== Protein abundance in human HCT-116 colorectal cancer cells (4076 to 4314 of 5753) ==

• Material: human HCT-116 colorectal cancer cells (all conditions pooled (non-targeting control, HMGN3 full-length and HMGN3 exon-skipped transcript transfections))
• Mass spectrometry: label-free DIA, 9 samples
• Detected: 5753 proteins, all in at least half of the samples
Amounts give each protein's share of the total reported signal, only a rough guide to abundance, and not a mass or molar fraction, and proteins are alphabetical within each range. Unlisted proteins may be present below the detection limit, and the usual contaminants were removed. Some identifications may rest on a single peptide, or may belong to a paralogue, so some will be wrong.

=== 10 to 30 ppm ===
gene_name,accession,protein
ABCC4,O15439,ATP-binding cassette sub-family C member 4
ACBD5,Q5T8D3,Acyl-CoA-binding domain-containing protein 5
ACD,Q96AP0,Adrenocortical dysplasia protein homolog
ACTR5,Q9H9F9,Actin-related protein 5
ADA,P00813,Adenosine deaminase
ADAT3,Q96EY9,Probable inactive tRNA-specific adenosine deaminase-like protein 3
ALDH6A1,Q02252,"Methylmalonate-semialdehyde/malonate-semialdehyde dehydrogenase [acylating], mitochondrial"
ANAPC2,Q9UJX6,Anaphase-promoting complex subunit 2
ARHGAP21,Q5T5U3,Rho GTPase-activating protein 21
ARL6IP6,Q8N6S5,ADP-ribosylation factor-like protein 6-interacting protein 6
ARNT,P27540,Aryl hydrocarbon receptor nuclear translocator
ASCC2,Q9H1I8,Activating signal cointegrator 1 complex subunit 2
ATF7IP,Q6VMQ6,Activating transcription factor 7-interacting protein 1
ATP4A,P20648,Potassium-transporting ATPase alpha chain 1
ATPAF1,Q5TC12,ATP synthase mitochondrial F1 complex assembly factor 1
ATPAF2,Q8N5M1,ATP synthase mitochondrial F1 complex assembly factor 2
BLOC1S5,Q8TDH9,Biogenesis of lysosome-related organelles complex 1 subunit 5
BMP2K,Q9NSY1,BMP-2-inducible protein kinase
BRAP,Q7Z569,BRCA1-associated protein
BRD8,Q9H0E9,Bromodomain-containing protein 8
BTAF1,O14981,TATA-binding protein-associated factor 172
BUD31,P41223,Protein BUD31 homolog
C15orf40,Q8WUR7,UPF0235 protein C15orf40
C5orf22,Q49AR2,UPF0489 protein C5orf22
CAMSAP3,Q9P1Y5,Calmodulin-regulated spectrin-associated protein 3
CCSMST1,CCSMST1,
CDCA2,Q69YH5,Cell division cycle-associated protein 2
CDK5,Q00535,Cyclin-dependent kinase 5
CDKN2AIP,Q9NXV6,CDKN2A-interacting protein
CENPB,P07199,Major centromere autoantigen B
CEP170B,Q9Y4F5,Centrosomal protein of 170 kDa protein B
CEP85L,Q5SZL2,Centrosomal protein of 85 kDa-like
CGN,Q9P2M7,Cingulin
CIB1,Q99828,Calcium and integrin-binding protein 1
CIP2A,Q8TCG1,Protein CIP2A
CLYBL,Q8N0X4,"Citramalyl-CoA lyase, mitochondrial"
CNOT11,Q9UKZ1,CCR4-NOT transcription complex subunit 11
COASY,Q13057,Bifunctional coenzyme A synthase
COG2,Q14746,Conserved oligomeric Golgi complex subunit 2
COQ7,Q99807,"NADPH-dependent 3-demethoxyubiquinone 3-hydroxylase, mitochondrial"
CTH,P32929,Cystathionine gamma-lyase
CUTA,O60888,Protein CutA
CYBC1,Q9BQA9,Cytochrome b-245 chaperone 1
DCP1B,Q8IZD4,mRNA-decapping enzyme 1B
DCUN1D3,Q8IWE4,DCN1-like protein 3
DDX4,Q9NQI0,Probable ATP-dependent RNA helicase DDX4
DGUOK,Q16854,"Deoxyguanosine kinase, mitochondrial"
DHRS7B,Q6IAN0,Dehydrogenase/reductase SDR family member 7B
DNAJB2,P25686,DnaJ homolog subfamily B member 2
DNAJC13,O75165,DnaJ homolog subfamily C member 13
DNAJC15,Q9Y5T4,DnaJ homolog subfamily C member 15
DNAJC5,Q9H3Z4,DnaJ homolog subfamily C member 5
DOCK9,Q9BZ29,Dedicator of cytokinesis protein 9
DPY19L1,Q2PZI1,Protein C-mannosyl-transferase DPY19L1
DPYD,Q12882,Dihydropyrimidine dehydrogenase [NADP(+)]
ECD,O95905,Protein ecdysoneless homolog
EFL1,Q7Z2Z2,Elongation factor-like GTPase 1
EPB41,P11171,Protein 4.1
ERCC6,ERCC6,
ESPN,B1AK53,Espin
ESS2,Q96DF8,Splicing factor ESS-2 homolog
ETV3,P41162,ETS translocation variant 3
EXOC2,Q96KP1,Exocyst complex component 2
EXOC5,O00471,Exocyst complex component 5
EZH2,Q15910,Histone-lysine N-methyltransferase EZH2
FADS1,O60427,Acyl-CoA (8-3)-desaturase
FAHD2A,Q96GK7,"Oxaloacetate tautomerase FAHD2A, mitochondrial"
FAM120B,Q96EK7,Constitutive coactivator of peroxisome proliferator-activated receptor gamma
FAM91A1,Q658Y4,Protein FAM91A1
FBXL12,Q9NXK8,F-box/LRR-repeat protein 12
FBXO38,Q6PIJ6,F-box only protein 38
FBXO6,Q9NRD1,F-box only protein 6
FHIP2A,Q5W0V3,FHF complex subunit HOOK interacting protein 2A
FHOD1,Q9Y613,FH1/FH2 domain-containing protein 1
FLVCR1,Q9Y5Y0,Choline/ethanolamine transporter FLVCR1
FNBP4,Q8N3X1,Formin-binding protein 4
GALK2,Q01415,N-acetylgalactosamine kinase
GAMT,Q14353,Guanidinoacetate N-methyltransferase
GAN,Q9H2C0,Gigaxonin
GATD1,Q8NB37,Glutamine amidotransferase-like class 1 domain-containing protein 1
GLMN,Q92990,Glomulin
GPRIN1,Q7Z2K8,G protein-regulated inducer of neurite outgrowth 1
GTPBP1,O00178,GTP-binding protein 1
GTPBP3,Q969Y2,"5-taurinomethyluridine-[tRNA] synthase subunit GTPB3, mitochondrial"
GTPBP6,O43824,Putative GTP-binding protein 6
GUF1,Q8N442,"Translation factor GUF1, mitochondrial"
HAUS1,Q96CS2,HAUS augmin-like complex subunit 1
HAUS7,Q99871,HAUS augmin-like complex subunit 7
HELZ2,Q9BYK8,3'-5' exoribonuclease HELZ2
HSD17B8,Q92506,(3R)-3-hydroxyacyl-CoA dehydrogenase
ICMT,O60725,Protein-S-isoprenylcysteine O-methyltransferase
IGSF8,Q969P0,Immunoglobulin superfamily member 8
INPP1,P49441,Inositol polyphosphate 1-phosphatase
JPH1,Q9HDC5,Junctophilin-1
KATNB1,Q9BVA0,Katanin p80 WD40 repeat-containing subunit B1
KDM4B,O94953,Lysine-specific demethylase 4B
KHDC4,Q7Z7F0,KH homology domain-containing protein 4
KIF14,Q15058,Kinesin-like protein KIF14
LAMTOR3,Q9UHA4,Ragulator complex protein LAMTOR3
LRRC57,Q8N9N7,Leucine-rich repeat-containing protein 57
LRRC8A,Q8IWT6,Volume-regulated anion channel subunit LRRC8A
LYN,P07948,Tyrosine-protein kinase Lyn
MAN2B1,O00754,Lysosomal alpha-mannosidase
MANBAL,Q9NQG1,Protein MANBAL
MAPK9,P45984,Mitogen-activated protein kinase 9
MARS2,Q96GW9,"Methionine--tRNA ligase, mitochondrial"
MED8,Q96G25,Mediator of RNA polymerase II transcription subunit 8
METTL1,Q9UBP6,tRNA (guanine-N(7)-)-methyltransferase
METTL13,Q8N6R0,eEF1A lysine and N-terminal methyltransferase
METTL17,Q9H7H0,"Ribosome assembly protein METTL17, mitochondrial"
MIA2,Q96PC5,Melanoma inhibitory activity protein 2
MICAL1,Q8TDZ2,[F-actin]-monooxygenase MICAL1
MINDY3,Q9H8M7,Ubiquitin carboxyl-terminal hydrolase MINDY-3
MINK1,Q8N4C8,Misshapen-like kinase 1
MON2,Q7Z3U7,Protein MON2 homolog
MRM2,Q9UI43,"rRNA methyltransferase 2, mitochondrial"
MSMO1,Q15800,Methylsterol monooxygenase 1
MT-ATP8,P03928,ATP synthase F(0) complex subunit 8
MTHFS,P49914,5-formyltetrahydrofolate cyclo-ligase
MTX3,Q5HYI7,Metaxin-3
NADK2,Q4G0N4,"NAD kinase 2, mitochondrial"
NDFIP2,Q9NV92,NEDD4 family-interacting protein 2
NEIL2,Q969S2,Endonuclease 8-like 2
NEK7,Q8TDX7,Serine/threonine-protein kinase Nek7
NFIL3,Q16649,Nuclear factor interleukin-3-regulated protein
NFKB1,P19838,Nuclear factor NF-kappa-B p105 subunit
NME6,O75414,Nucleoside diphosphate kinase 6
NOPCHAP1,Q8N5I9,NOP protein chaperone 1
NPW,Q8N729,Neuropeptide W
NRGN,Q92686,Neurogranin
NSL1,Q96IY1,Kinetochore-associated protein NSL1 homolog
NSRP1,Q9H0G5,Nuclear speckle splicing regulatory protein 1
NUMB,P49757,Protein numb homolog
ORC5,O43913,Origin recognition complex subunit 5
ORC6,Q9Y5N6,Origin recognition complex subunit 6
OSBPL9,Q96SU4,Oxysterol-binding protein-related protein 9
OSGEPL1,Q9H4B0,"tRNA N6-adenosine threonylcarbamoyltransferase, mitochondrial"
OXLD1,Q5BKU9,Oxidoreductase-like domain-containing protein 1
PALS1,Q8N3R9,Protein PALS1
PCBP3,P57721,Poly(rC)-binding protein 3
PCGF6,Q9BYE7,Polycomb group RING finger protein 6
PCLAF,Q15004,PCNA-associated factor
PFKFB2,O60825,"6-phosphofructo-2-kinase/fructose-2,6-bisphosphatase 2"
PHPT1,Q9NRX4,14 kDa phosphohistidine phosphatase
PIK3R2,O00459,Phosphatidylinositol 3-kinase regulatory subunit beta
PKMYT1,Q99640,Membrane-associated tyrosine- and threonine-specific cdc2-inhibitory kinase
PKP4,Q99569,Plakophilin-4
PLCG2,P16885,"1-phosphatidylinositol 4,5-bisphosphate phosphodiesterase gamma-2"
PLEK2,Q9NYT0,Pleckstrin-2
POLR2M,POLR2M,
PPIC,P45877,Peptidyl-prolyl cis-trans isomerase C
PPIG,Q13427,Peptidyl-prolyl cis-trans isomerase G
PPP1R12C,Q9BZL4,Protein phosphatase 1 regulatory subunit 12C
PPP3CB,P16298,Serine/threonine-protein phosphatase 2B catalytic subunit beta isoform
PRICKLE3,O43900,Prickle planar cell polarity protein 3
PRRC2B,Q5JSZ5,Protein PRRC2B
PSMB3,P49720,Proteasome subunit beta type-3
PSMG3,Q9BT73,Proteasome assembly chaperone 3
PSRC1,Q6PGN9,Proline/serine-rich coiled-coil protein 1
PTDSS1,P48651,Phosphatidylserine synthase 1
PTRH1,Q86Y79,Peptidyl-tRNA hydrolase
RAB6B,Q9NRW1,Ras-related protein Rab-6B
RANBP10,Q6VN20,Ran-binding protein 10
RANBP9,Q96S59,Ran-binding protein 9
RAP2B,P61225,Ras-related protein Rap-2b
RAPGEF6,Q8TEU7,Rap guanine nucleotide exchange factor 6
RBMXL1,Q96E39,"RNA binding motif protein, X-linked-like-1"
RBP7,Q96R05,Retinoid-binding protein 7
RCC1L,Q96I51,RCC1-like G exchanging factor-like protein
REPS1,Q96D71,RalBP1-associated Eps domain-containing protein 1
RHOB,P62745,Rho-related GTP-binding protein RhoB
RPL26L1,Q9UNX3,Ribosomal protein uL24-like
RYBP,Q8N488,RING1 and YY1-binding protein
S100A2,P29034,Protein S100-A2
SAAL1,Q96ER3,Protein SAAL1
SCD5,Q86SK9,Stearoyl-CoA desaturase 5
SCOC,Q9UIL1,Short coiled-coil protein
SIGMAR1,Q99720,Sigma non-opioid intracellular receptor 1
SIL1,Q9H173,Nucleotide exchange factor SIL1
SIN3B,O75182,Paired amphipathic helix protein Sin3b
SIRPA,P78324,Tyrosine-protein phosphatase non-receptor type substrate 1
SIRT5,Q9NXA8,"NAD-dependent protein deacylase sirtuin-5, mitochondrial"
SLC27A6,Q9Y2P4,Long-chain fatty acid transport protein 6
SLC44A1,Q8WWI5,Choline transporter-like protein 1
SLC4A2,P04920,Anion exchange protein 2
SLU7,O95391,Pre-mRNA-splicing factor SLU7
SMAD2,Q15796,Mothers against decapentaplegic homolog 2
SNRNP27,Q8WVK2,U4/U6.U5 small nuclear ribonucleoprotein 27 kDa protein
SORBS3,O60504,Vinexin
SP140L,Q9H930,Nuclear body protein SP140-like protein
SPAG5,Q96R06,Sperm-associated antigen 5
SPAST,Q9UBP0,Spastin
SPATA5L1,SPATA5L1,
SPECC1,Q5M775,Cytospin-B
SPECC1L,Q69YQ0,Cytospin-A
SPG11,Q96JI7,Spatacsin
SPINDOC,Q9BUA3,Spindlin interactor and repressor of chromatin-binding protein
SSBP4,Q9BWG4,Single-stranded DNA-binding protein 4
STAU2,Q9NUL3,Double-stranded RNA-binding protein Staufen homolog 2
STEEP1,Q9H5V9,STING ER exit protein
STK26,Q9P289,Serine/threonine-protein kinase 26
SUOX,P51687,"Sulfite oxidase, mitochondrial"
SYNE2,Q8WXH0,Nesprin-2
SYNRG,Q9UMZ2,Synergin gamma
TASOR,Q9UK61,Protein TASOR
Tax_Id=10090,Tax_Id=10090,
TBC1D10A,Q9BXI6,TBC1 domain family member 10A
TCF7L2,Q9NQB0,Transcription factor 7-like 2
TGM2,P21980,Protein-glutamine gamma-glutamyltransferase 2
THADA,Q6YHU6,tRNA (32-2'-O)-methyltransferase regulator THADA
TLE5,Q08117,TLE family member 5
TMED3,Q9Y3Q3,Transmembrane emp24 domain-containing protein 3
TMED8,Q6PL24,Protein TMED8
TMEM192,Q8IY95,Transmembrane protein 192
TMEM38B,Q9NVV0,Trimeric intracellular cation channel type B
TMEM41A,Q96HV5,Transmembrane protein 41A
TNS4,Q8IZW8,Tensin-4
TOR1A,O14656,Torsin-1A
TRIM26,Q12899,Tripartite motif-containing protein 26
TRMT6,Q9UJA5,tRNA (adenine(58)-N(1))-methyltransferase non-catalytic subunit TRM6
TSEN15,Q8WW01,tRNA-splicing endonuclease subunit Sen15
TSPYL1,Q9H0U9,Testis-specific Y-encoded-like protein 1
TUBGCP2,Q9BSJ2,Gamma-tubulin complex component 2
TUT1,Q9H6E5,Speckle targeted PIP5K1A-regulated poly(A) polymerase
TXNL4A,P83876,Thioredoxin-like protein 4A
TXNRD2,Q9NNW7,"Thioredoxin reductase 2, mitochondrial"
UAP1L1,Q3KQV9,UDP-N-acetylhexosamine pyrophosphorylase-like protein 1
UNG,P13051,Uracil-DNA glycosylase
URM1,Q9BTM9,Ubiquitin-related modifier 1
VPS13D,Q5THJ4,Intermembrane lipid transfer protein VPS13D
VPS33B,Q9H267,Vacuolar protein sorting-associated protein 33B
VPS52,Q8N1B4,Vacuolar protein sorting-associated protein 52 homolog
WNT16,Q9UBV4,Protein Wnt-16
XIAP,P98170,E3 ubiquitin-protein ligase XIAP
ZBTB11,O95625,Zinc finger and BTB domain-containing protein 11
ZFAND5,O76080,AN1-type zinc finger protein 5
ZFAND6,Q6FIF0,AN1-type zinc finger protein 6
ZFYVE16,Q7Z3T8,Zinc finger FYVE domain-containing protein 16
ZNF148,Q9UQR1,Zinc finger protein 148